Proteins co-purifying with FLAG-tagged BAD from human HCT116 colon cancer cells

HCT116 colorectal cancer cells carry the oncogenic KRAS G13D mutation at levels that transform the cells. FLAG-tagged BAD, a pro-apoptotic BH3-only protein of the Bcl-2 family, was expressed in SILAC-labelled HCT116 cells and pulled down with anti-FLAG beads. The result was compared with an empty-vector pull-down from the same cells. BAD activity is controlled by phosphorylation, which releases it from Bcl-xL and lets 14-3-3 proteins sequester it.

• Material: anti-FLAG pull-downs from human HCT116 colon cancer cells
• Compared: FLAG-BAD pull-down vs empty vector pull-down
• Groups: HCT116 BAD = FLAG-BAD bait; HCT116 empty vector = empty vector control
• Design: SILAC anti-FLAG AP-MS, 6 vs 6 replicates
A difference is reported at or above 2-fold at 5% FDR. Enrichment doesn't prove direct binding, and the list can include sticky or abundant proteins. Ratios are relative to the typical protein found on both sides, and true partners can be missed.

Of 741 proteins compared, 47 were enriched.

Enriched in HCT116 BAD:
gene,accession,protein,fold_change
BCL2L1,Q07817,Bcl-2-like protein 1,18x
BAD,Q92934,Bcl2-associated agonist of cell death,14x
STIP1,P31948,Stress-induced-phosphoprotein 1,11x
YWHAG,P61981,14-3-3 protein gamma,8.8x
HDAC7,Q8WUI4,Histone deacetylase 7,8.5x
YWHAZ,P63104,14-3-3 protein zeta/delta,8.1x
YWHAH,Q04917,14-3-3 protein eta,7.8x
SFN,P31947,14-3-3 protein sigma,7.5x
YWHAE,P62258,14-3-3 protein epsilon,6.9x
YWHAB,P31946,14-3-3 protein beta/alpha,6.8x
YWHAQ,P27348,14-3-3 protein theta,6.8x
GEMIN7,Q9H840,Gem-associated protein 7,6.2x
SNCA,P37840,Alpha-synuclein,6x
GEMIN8,Q9NWZ8,Gem-associated protein 8,4.9x
DSN1,Q9H410,Kinetochore-associated protein DSN1 homolog,4.7x
PPP2R5E,Q16537,Serine/threonine-protein phosphatase 2A 56 kDa regulatory subunit epsilon isoform,3.9x
PPP2R5C,Q13362,Serine/threonine-protein phosphatase 2A 56 kDa regulatory subunit gamma isoform,3.5x
TIMM9,Q9Y5J7,Mitochondrial import inner membrane translocase subunit Tim9,3.5x
LSM4,Q9Y4Z0,U6 snRNA-associated Sm-like protein LSm4,3.4x
ATAD3B,Q5T9A4,ATPase family AAA domain-containing protein 3B,3.3x
PRKAR1A,P10644,cAMP-dependent protein kinase type I-alpha regulatory subunit,3.2x
PPP2CA,P67775,Serine/threonine-protein phosphatase 2A catalytic subunit alpha isoform,3.2x
PRKACB,P22694,cAMP-dependent protein kinase catalytic subunit beta,3.1x
PRKACA,P17612,cAMP-dependent protein kinase catalytic subunit alpha,2.9x
ELOC,Q15369,Elongin-C,2.8x
HSPA1A,P08107,Heat shock 70 kDa protein 1A/1B,2.7x
OBI1,Q5W0B1,ORC ubiquitin ligase 1,2.6x
PPP2R1A,P30153,Serine/threonine-protein phosphatase 2A 65 kDa regulatory subunit A alpha isoform,2.6x
PRKAA1,Q13131,5'-AMP-activated protein kinase catalytic subunit alpha-1,2.6x
IPO9,Q96P70,Importin-9,2.6x
HSPA8,P11142,Heat shock cognate 71 kDa protein,2.5x
DNAJA3,Q96EY1,"DnaJ homolog subfamily A member 3, mitochondrial",2.5x
ELOB,Q15370,Elongin-B,2.5x
FAT1,Q14517,Protocadherin Fat 1,2.5x
QPCTL,Q9NXS2,Glutaminyl-peptide cyclotransferase-like protein,2.4x
SLC25A10,Q9UBX3,Mitochondrial dicarboxylate carrier,2.4x
SLC25A3,Q00325,Solute carrier family 25 member 3,2.3x
HSPB1,P04792,Heat shock protein beta-1,2.3x
HSPA6,P17066,Heat shock 70 kDa protein 6,2.3x
HSPD1,P10809,"60 kDa heat shock protein, mitochondrial",2.3x
ERLIN1,O75477,Erlin-1,2.3x
SCD,O00767,Stearoyl-CoA desaturase,2.2x
PLOD1,Q02809,"Procollagen-lysine,2-oxoglutarate 5-dioxygenase 1",2.2x
KPNB1,Q14974,Importin subunit beta-1,2.2x
TRIM28,Q13263,Transcription intermediary factor 1-beta,2.2x
DDX39B/DDX39A,Q13838,Spliceosome RNA helicase DDX39B,2.1x
PRPSAP2,O60256,Phosphoribosyl pyrophosphate synthase-associated protein 2,2x

Bcl-xL (BCL2L1) and the 14-3-3 family dominate the enriched partners together with the bait. Catalytic and regulatory subunits of cAMP-dependent protein kinase (PRKACA, PRKACB, PRKAR1A) are also enriched; this kinase phosphorylates BAD. Chaperones such as STIP1, HSPA1A and HSPA6 also appear, which is common when a tagged protein is overexpressed. The replicates include repeat MS runs of the same pull-downs, so there are fewer independent samples than replicate values.